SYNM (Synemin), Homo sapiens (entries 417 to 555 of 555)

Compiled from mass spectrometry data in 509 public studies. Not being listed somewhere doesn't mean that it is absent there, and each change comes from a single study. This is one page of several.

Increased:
* day 10 vs day 1 of differentiation, with IGF1, in primary human myotubes differentiated in culture from skeletal muscle myoblasts in serum-free medium: 3.4x (n=4)
* CHI3L1 overexpression vs empty vector, in patient-derived glioblastoma cell lines grown as neurospheres: 18x (n=5)
* signet ring carcinoma cells vs non-cancerous epithelial cells, in laser-microdissected cells from formalin-fixed prostate tissue of a patient with signet ring cell carcinoma: 3.8x (n=3)
* day 3 vs day 0 of neuronal induction, 2D culture, in human ReNcell neural stem cells differentiated into neurons: 1.7x (n=2)
* day 8 vs day 0 of neuronal induction, 2D culture, in human ReNcell neural stem cells differentiated into neurons: 2.3x (n=2)
* day 18 vs day 0 of neuronal induction, 2D culture, in human ReNcell neural stem cells differentiated into neurons: 2.1x (n=2)
* day 3 vs day 0 of neuronal induction, 3D culture, in human ReNcell neural stem cells differentiated into neurons: 1.6x (n=2); this study has 2 more such comparisons
* FT671 vs DMSO, undifferentiated, in human SH-SY5Y neuroblastoma cells: 1.7x (n=3)
* leiomyosarcoma vs undifferentiated pleomorphic sarcoma, in formalin-fixed paraffin-embedded soft tissue sarcoma tumours from patients: 3.1x (n=10)
* MZ1-resistant vs parental, in human SUM159 breast cancer cells: 4.3x (n=4)
* day 90 vs day 60, in intact dorsal forebrain-enriched telencephalic organoids grown from human H9 embryonic stem cells: 1.3x (n=3)
* semantic dementia vs non-demented controls, in laser-microdissected grey matter of temporal cortex from human post-mortem brain: 2.6x (n=22)
* late-onset Alzheimer's disease vs age-matched cognitively unimpaired older controls, in post-mortem middle temporal lobe grey matter from human donors: 1.7x (n=31)
* 10 µM L41 (72 h) vs untreated, in human U251 glioblastoma cells: 1.5x (n=3)
* laminar shear stress vs static, in human umbilical vein endothelial cells (HUVEC) cultured under flow or static conditions: 1.6x (n=4)
* TBXT-inhibiting DARPin D4 vs control DARPin E3_5, both with non-targeting sgRNA, in human UM-Chor1 chordoma cells expressing Cas9: 1.8x (n=3)
* TBXT-inhibiting DARPin D4 vs control DARPin E3_5, both with IGFBP3 knockout, in human UM-Chor1 chordoma cells expressing Cas9: 1.6x (n=3)
* MS chronic inactive lesion vs control white matter, in laser-microdissected formalin-fixed post-mortem human brain tissue: 130x (n=3)

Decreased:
* BRAF-inhibitor-resistant A375R vs parental A375, both DMSO-treated, in BRAF-inhibitor-resistant human A375R melanoma cells selected with PLX4032 vs human A375 melanoma cells: 2x (n=4)
* PR8 wild-type influenza A virus infection vs mock, in human A549 cells: 2.1x (n=6)
* RTCB knockout vs non-targeting control, both pre-treated with interferon alpha, in human A549 lung adenocarcinoma cells pre-treated with interferon alpha: 1.6x (n=4)
* interferon alpha (500 U/mL, 16 h) vs untreated, in eGFP-expressing cells, in human A549 cells with doxycycline-induced expression of a V5-tagged protein: 2.2x (n=3)
* dexamethasone (1 µM, 48 h) vs untreated, in human A549 lung adenocarcinoma cells: 2.6x (n=4)
* influenza A virus infection (18 h) vs mock, in human A549 cells: 1.8x (n=3)
* SARS-CoV-2 infection (24 h) vs uninfected, in human A549-ACE2 cells: 1.6x (n=2)
* triple-negative breast tumor vs matched adjacent non-tumor tissue, in surgically resected breast tissue from patients with triple-negative breast cancer: 10x (n=9)
* SARS-CoV-2 infection (24 h) vs mock, in human Calu-3 cells: 1.6x (n=3)
* development group (neonates and infants) vs children and adults, in brain microvessels isolated from post-mortem human cortex: 2.4x (n=10)
* primary colorectal cancer tumour vs normal colon tissue, in formalin-fixed paraffin-embedded tissue from colorectal cancer patients: 14x (n=16)
* colorectal cancer tumor vs adjacent normal tissue, in colon tissue from colorectal cancer patients: 13x (n=45)
* conversion into adipocyte-like cells vs non-converted fibroblasts, in normal human dermal fibroblasts cultured in vitro: quantified only in Fibroblasts (n=6)
* 14 days of differentiation (PBS) vs undifferentiated, in human neural stem cells differentiated in culture for 14 days vs human neural stem cells in culture: 1.8x (n=3)
* embryoid body differentiation vs undifferentiated stem cells, in embryoid bodies differentiated from human HS980 embryonic stem cells vs human HS980 embryonic stem cells: 1.5x (n=3)
* Q-VD-OPh vs DMSO vehicle, in normal human epidermal keratinocytes cultured from neonatal foreskin: quantified only in DMSO vehicle (n=3)
* BI03058451 (1 µM, 24 h) vs DMSO, in human HEK293 cells: 1.7x (n=3)
* cycloheximide (100 µg/ml, 24 h) vs DMSO, in human HEK293 cells: 1.4x (n=3)
* doxycycline-induced SPG7 E409Q vs uninduced (DMSO), in human HEK cells with inducible His-tagged SPG7: 3.5x (n=5)
* ionizing radiation-induced senescence vs proliferating cells, in human hTERT RPE-1 retinal pigment epithelial cells: 1.9x (n=4)
* iPSC 201B7 vs parental dermal fibroblasts, in human induced pluripotent stem cells 201B7 vs human dermal fibroblasts HDF1388 in culture: quantified only in Fibroblasts (n=3)
* aneurysm tissue without thrombus vs control aorta, in infrarenal abdominal aorta tissue from human adults: 1.7x (n=5)
* liver metastasis vs normal adjacent colon mucosa, in liver tissue of patients with metastatic colorectal cancer vs colon tissue of patients with metastatic colorectal cancer: 3.6x (n=4)
* lung tumor vs normal tumor-adjacent tissue, in lung tissue of non-small cell lung cancer patients: 2.7x (n=25)
* doxycycline-induced CTTN knockdown vs uninduced, in Mel-167 circulating melanoma tumor cell line with doxycycline-inducible CTTN shRNA: 1.5x (n=3)
* FT709 (10 µM, 24 h) vs DMSO, in human MiaPaCa-2 pancreatic cancer cells: 1.9x (n=6)
* wheldone (1 µM, 24 h) vs DMSO, in human OV231 ovarian cancer cells: 1.9x (n=3)
* STAU1 knockdown vs control, in human RD embryonal rhabdomyosarcoma cells: 2.4x (n=3)
* differentiated vs undifferentiated, wild type, in human SH-SY5Y neuroblastoma cells: quantified only in Undiff WT (n=3)
* retinoic acid in 10% FBS for 6 days vs undifferentiated, in human SH-SY5Y neuroblastoma cells: 1.6x (n=3)
* retinoic acid then retinoic acid plus TPA in 10% FBS for 6 days vs undifferentiated, in human SH-SY5Y neuroblastoma cells: 1.7x (n=3)
* retinoic acid in 3% FBS for 6 days vs undifferentiated, in human SH-SY5Y neuroblastoma cells: 1.8x (n=3)
* retinoic acid then retinoic acid plus TPA in 3% FBS for 6 days vs undifferentiated, in human SH-SY5Y neuroblastoma cells: 2x (n=3)
* differentiation for 10 days vs undifferentiated, wild type, in human SH-SY5Y neuroblastoma cells: 2.7x (n=3)
* 2 days after wounding vs 1 day after wounding, in full-thickness skin biopsies from leg wounds of healthy older adults: 1.4x (n=14)
* 7 days after wounding vs 1 day after wounding, in full-thickness skin biopsies from leg wounds of healthy older adults: 2.2x (n=14)
* KSR1 knockout vs parental, in human SK-MEL-239 BRAF V600E melanoma cells: 4x (n=3)
* RAD23B siRNA vs non-targeting control siRNA, in etoposide-induced senescent cells, in human WI-38 fibroblasts made senescent by etoposide treatment: 1.4x (n=4)

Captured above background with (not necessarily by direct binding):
* RUNX1 Leu276 peptide pull-down vs beads only, in synthetic peptide pull-downs from human A375 melanoma cell lysate: 2.7x (n=3)
* IFNAR2-TurboID vs Lyn11-GFP-TurboID, no IFN-α2, in streptavidin pull-downs of biotinylated proteins from human MRC-5/hTERT lung fibroblasts expressing TurboID fusions: quantified only in IFNAR2 0 min (n=3)
* IFNAR2-TurboID vs Lyn11-GFP-TurboID, both with IFN-α2 for 20 min, in streptavidin pull-downs of biotinylated proteins from human MRC-5/hTERT lung fibroblasts expressing TurboID fusions: quantified only in IFNAR2 20 min (n=3)
* IFNAR2-TurboID vs Lyn11-GFP-TurboID, both with IFN-α2 for 60 min, in streptavidin pull-downs of biotinylated proteins from human MRC-5/hTERT lung fibroblasts expressing TurboID fusions: quantified only in IFNAR2 60 min (n=3)
* APEX2-ULK1-K46I vs APEX2 alone, both tethered to mitochondria, in APEX2 proximity-labelling streptavidin pull-downs from human U2OS Flp-In T-REx cells expressing mitochondria-anchored FRB-FIS1: 4.6x (n=3)

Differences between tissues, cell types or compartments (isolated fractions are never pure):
* primary adipocytes vs stromal vascular fraction, in Homo sapiens: 5.9x higher (n=7)
* anion exchange early peak vs protein extract, in guanidine-HCl extracts of thoracic aortic aneurysm tissue from patients: 8.3x higher (n=3)
* anion exchange late peak vs early peak, in guanidine-HCl extracts of thoracic aortic aneurysm tissue from patients: 5x lower (n=3)
* heparin cation exchange peak vs protein extract, in guanidine-HCl extracts of thoracic aortic aneurysm tissue from patients: 3.1x lower (n=4)
* isolated cerebral vessels vs bulk cortical tissue, in cortical brain tissue of healthy adult humans: 6.9x higher (n=4)
* fibroblasts vs iPSCs, in Homo sapiens: 5.2x higher (n=3)
* foreskin fibroblasts vs H9 embryonic stem cells, in Homo sapiens: 2.2x higher (n=3)
* nuclear vs cytoplasmic fraction, mock-infected, in Homo sapiens foreskin fibroblasts: 2.4x higher (n=3)
* red HAVOC partition vs bulk section, in FFPE IDH-wild-type glioblastoma tissue sections: 1.6x lower (n=3)
* yellow vs red HAVOC partition, in FFPE IDH-wild-type glioblastoma tissue sections: 2.4x higher (n=3)
* immortalized HCMEC/D3 cells vs primary HBMVEC, in Homo sapiens: 3.6x lower (n=3)
* HLE cells vs PH5CH hepatocytes, in Homo sapiens: 4x higher (n=3)
* inner foreskin vs outer foreskin, in Homo sapiens: 2.4x lower (n=26)
* CD44-negative GLAST-negative oligodendrocyte-like cells vs CD44-positive GLAST-positive astrocyte-like cells, in sorted cells of the IDH1-mutant astrocytoma-derived line LGG275 after growth factor withdrawal: 4.2x lower (n=3)
* skull vs vertebra, in Homo sapiens: 1.9x higher (n=15)
* tumor cell compartment vs stroma compartment, primary tumor, in Homo sapiens: quantified only in Primary stroma (n=12)
* fibroblast-like synoviocytes vs mesenchymal stromal cells, in Homo sapiens: 3x higher (n=5)
* whole adipose tissue vs stromal vascular fraction, in Homo sapiens: 6.3x higher (n=7)

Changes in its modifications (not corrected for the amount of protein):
* K1128 ubiquitylation (GlyGly on lysine) (O15061): atrial fibrillation vs sinus rhythm, in left atrial appendage tissue of patients undergoing cardiac valve surgery: 2.8x higher (n=3)
* K443 ubiquitylation (GlyGly on lysine) (O15061): atrial fibrillation vs sinus rhythm, in left atrial appendage tissue of patients undergoing cardiac valve surgery: 1.8x higher (n=3)
* S1038 phosphorylation (O15061): USP7 inhibitor (4 h) vs untreated, in human retinal pigment epithelial cells: 1.4x higher (n=2)
* S1038 phosphorylation (O15061): okadaic acid vs untreated, in human retinal pigment epithelial cells: 2.5x higher (n=3)
* S1040 phosphorylation (O15061): vvDD-IL2 vaccinia virus infection vs mock, in human PANC-1 pancreatic carcinoma cells: 1.3x higher (n=4)
* S1044 phosphorylation (O15061): monkeypox virus infection (24 h) vs mock, in human foreskin fibroblast HFF-1 cells: 1.7x higher (n=5)
* S1044 phosphorylation (O15061): DYRK1B-SFB overexpression (doxycycline, 36 h) vs DYRK1B control line, in human RPE1 epithelial cells: 1.6x lower (n=2)
* S1044 phosphorylation (O15061): 2 µM rosiglitazone vs solvent control, in differentiated human SGBS adipocytes at day 12: 2.5x higher (n=4)
* S1044 and/or S1049 phosphorylation (O15061): 10% serum (10 min) vs untreated, in human cardiac myocytes (HCM) in culture: 4.5x lower (n=4)
* S1044 and/or S1049 phosphorylation (O15061): 10% serum (10 min) vs untreated, in human ML-1 cells: 2.7x lower (n=4)
* S1049 phosphorylation (O15061): advanced heart failure vs non-failing control, in left ventricle myocardium of adult humans: 2.6x higher (n=8)
* S1049 phosphorylation (O15061): monkeypox virus infection (24 h) vs mock, in human foreskin fibroblast HFF-1 cells: 1.7x higher (n=5)
* S1049 phosphorylation (O15061): DYRK1A(WT)-SFB overexpression vs parental, in human RPE-1 retinal pigment epithelial cells: 1.4x lower (n=4)
* S1049 phosphorylation (O15061): 2 µM rosiglitazone vs solvent control, in differentiated human SGBS adipocytes at day 12: 4.5x higher (n=4)
* S1107 phosphorylation (O15061): advanced heart failure vs non-failing control, in left ventricle myocardium of adult humans: 2.1x higher (n=8)
* S1107 phosphorylation (O15061): 10% serum (10 min) vs untreated, in human ML-1 cells: 1.8x higher (n=4)
* S1181 phosphorylation (O15061): 10% serum (10 min) vs untreated, in human cardiac myocytes (HCM) in culture: 3.7x higher (n=4)
* S1181 phosphorylation (O15061): 10% serum (10 min) vs untreated, in human ML-1 cells: 2.9x higher (n=4)
* S1181 phosphorylation (O15061): USP7 inhibitor (2 h) vs untreated, in human retinal pigment epithelial cells: 1.4x higher (n=3)
* S1181 phosphorylation (O15061): okadaic acid vs untreated, in human retinal pigment epithelial cells: 1.5x higher (n=3)
* S1181 phosphorylation (O15061): 10 µM ALGERNON (72 h) vs untreated, in human U251 glioblastoma cells: 1.7x higher (n=4)
* S1202 phosphorylation (O15061): 10% serum (10 min) vs untreated, in human ML-1 cells: 19x higher (n=4)
* S1241 phosphorylation (O15061): 10% serum (10 min) vs untreated, in human ML-1 cells: 33x higher (n=4)
* S1432 phosphorylation (O15061): 10% serum (10 min) vs untreated, in human ML-1 cells: 1.8x higher (n=4)
* S1435 phosphorylation (O15061): HBSS starvation (1 h) vs fed DMEM, in human A549 cells: 4.3x lower (n=6)
* S1435 phosphorylation (O15061): vvDD-IL2 vaccinia virus infection vs mock, in human PANC-1 pancreatic carcinoma cells: 1.5x lower (n=4)
* S1435 phosphorylation (O15061): okadaic acid vs untreated, in human retinal pigment epithelial cells: 2.5x higher (n=3)
* S1435 phosphorylation (O15061): DYRK1A(WT)-SFB overexpression vs parental, in human RPE-1 retinal pigment epithelial cells: 1.6x lower (n=4)
* S1435 phosphorylation (O15061): kinase-dead DYRK1A(K188R)-SFB vs wild-type DYRK1A-SFB overexpression, in human RPE-1 retinal pigment epithelial cells: 1.6x higher (n=4)
* S3 phosphorylation (O15061): vvDD-IL2 vaccinia virus infection vs mock, in human PANC-1 pancreatic carcinoma cells: 2.9x higher (n=4)
* S384 phosphorylation (O15061): 10% serum (10 min) vs untreated, in human ML-1 cells: 1.7x lower (n=4)
* S384 phosphorylation (O15061): DYRK1A(WT)-SFB overexpression vs parental, in human RPE-1 retinal pigment epithelial cells: 2.4x lower (n=4)
* S384 phosphorylation (O15061): kinase-dead DYRK1A(K188R)-SFB vs wild-type DYRK1A-SFB overexpression, in human RPE-1 retinal pigment epithelial cells: 4.2x higher (n=4)
* S389 phosphorylation (O15061): vvDD-IL2 vaccinia virus infection vs mock, in human PANC-1 pancreatic carcinoma cells: 1.5x higher (n=4)
* S414 phosphorylation (O15061): vvDD-IL2 vaccinia virus infection vs mock, in human PANC-1 pancreatic carcinoma cells: 2.1x higher (n=4)
* S429 phosphorylation (O15061): 10% serum (10 min) vs untreated, in human BT-474 cells: 13x lower (n=4)
* S429 phosphorylation (O15061): MRTX1257 (24 h) vs DMSO, in human MIA PaCa-2 pancreatic cancer cells: 1.4x higher (n=4)
* S429 phosphorylation (O15061): DYRK1B-SFB overexpression (doxycycline, 36 h) vs DYRK1B control line, in human RPE1 epithelial cells: 4x higher (n=2)
* S429 phosphorylation (O15061): DYRK1A(WT)-SFB overexpression vs parental, in human RPE-1 retinal pigment epithelial cells: 2.5x higher (n=4)
* S429 phosphorylation (O15061): kinase-dead DYRK1A(K188R)-SFB vs wild-type DYRK1A-SFB overexpression, in human RPE-1 retinal pigment epithelial cells: 3.4x lower (n=4)
* S429 phosphorylation (O15061): 10 µM ALGERNON (72 h) vs untreated, in human U251 glioblastoma cells: 2x lower (n=4)
* S489 phosphorylation (O15061): vvDD-IL2 vaccinia virus infection vs mock, in human PANC-1 pancreatic carcinoma cells: 1.3x higher (n=4)
* S584 phosphorylation (O15061): DYRK1A(WT)-SFB overexpression vs parental, in human RPE-1 retinal pigment epithelial cells: 2.1x lower (n=4)
* S584 phosphorylation (O15061): kinase-dead DYRK1A(K188R)-SFB vs wild-type DYRK1A-SFB overexpression, in human RPE-1 retinal pigment epithelial cells: 1.8x higher (n=4)
* S592 phosphorylation (O15061): MRTX1257 (24 h) vs DMSO, in human MIA PaCa-2 pancreatic cancer cells: 1.5x lower (n=4)
* S653 phosphorylation (O15061): advanced heart failure vs non-failing control, in left ventricle myocardium of adult humans: quantified only in Heart failure (n=8)
* S653 phosphorylation (O15061): 10% serum (10 min) vs untreated, in human ML-1 cells: 2.6x lower (n=4)
* S653 phosphorylation (O15061): DYRK1B-SFB overexpression (doxycycline, 36 h) vs DYRK1B control line, in human RPE1 epithelial cells: 1.5x lower (n=2)
* S653 phosphorylation (O15061): DYRK1A(WT)-SFB overexpression vs parental, in human RPE-1 retinal pigment epithelial cells: 1.6x lower (n=4)
* S913 phosphorylation (O15061): vvDD-IL2 vaccinia virus infection vs mock, in human PANC-1 pancreatic carcinoma cells: 2.3x higher (n=4)
* S981 phosphorylation (O15061): okadaic acid vs untreated, in human retinal pigment epithelial cells: 2.7x higher (n=3)
* T1070 phosphorylation (O15061): advanced heart failure vs non-failing control, in left ventricle myocardium of adult humans: 1.9x lower (n=8)
* T1094 phosphorylation (O15061): 10 µM L41 (72 h) vs untreated, in human U251 glioblastoma cells: 1.9x higher (n=4)
* T1094 and/or S1100 phosphorylation (O15061): 2 µM rosiglitazone vs solvent control, in differentiated human SGBS adipocytes at day 12: 4.9x higher (n=4)
* T598 phosphorylation (O15061): advanced heart failure vs non-failing control, in left ventricle myocardium of adult humans: 3.3x higher (n=8)
* T598 phosphorylation (O15061): USP7 inhibitor (2 h) vs untreated, in human retinal pigment epithelial cells: 2x higher (n=3)
* T598 phosphorylation (O15061): USP7 inhibitor (4 h) vs untreated, in human retinal pigment epithelial cells: 2.6x higher (n=2)
* T598 phosphorylation (O15061): okadaic acid vs untreated, in human retinal pigment epithelial cells: 3.9x higher (n=3)
* T598 phosphorylation (O15061): 2 µM rosiglitazone vs solvent control, in differentiated human SGBS adipocytes at day 12: 2.9x higher (n=4)
* T598 phosphorylation (O15061): differentiated adipocytes (solvent) vs preadipocytes, in differentiated human SGBS adipocytes at day 12 vs human SGBS preadipocytes: 6.7x higher (n=4)